Mus musculus Rnf32, RING finger protein 32 [Q9JIT1]

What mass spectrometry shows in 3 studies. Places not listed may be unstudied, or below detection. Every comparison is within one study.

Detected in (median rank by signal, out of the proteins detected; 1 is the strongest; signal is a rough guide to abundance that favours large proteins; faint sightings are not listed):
- round spermatids  rank 2900 of 6100 (2 studies, 2800 to 2900)
- spermatocytes  rank 3100 of 7000 (1 study)
- testis  rank 3600 of 8400 (1 study)
- spermatogonia  rank 4300 of 7300 (1 study)